Rattus norvegicus Hltf – Helicase-like transcription factor

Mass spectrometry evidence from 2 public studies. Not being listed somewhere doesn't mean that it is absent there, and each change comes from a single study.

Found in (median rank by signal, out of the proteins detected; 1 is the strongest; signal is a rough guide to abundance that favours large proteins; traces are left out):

- NR8383 cells | rank 3700 of 6000 (1 study)
- INS-1E cells | rank 4900 of 10000 (1 study)

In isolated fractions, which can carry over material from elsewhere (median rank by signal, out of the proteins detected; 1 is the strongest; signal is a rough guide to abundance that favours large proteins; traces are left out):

- INS-1E cells, nucleus | rank 2600 of 9300 (1 study)

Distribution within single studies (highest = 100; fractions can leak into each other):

- fractions of INS-1E cells: nucleus 100, membranes 52, whole 31, cytoplasm 15

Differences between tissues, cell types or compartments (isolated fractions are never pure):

- Rattus norvegicus INS-1E cells | cytoplasm vs total lysate | 2.7-fold lower (n=3)
- Rattus norvegicus INS-1E cells | nucleus vs total lysate | 3-fold higher (n=3)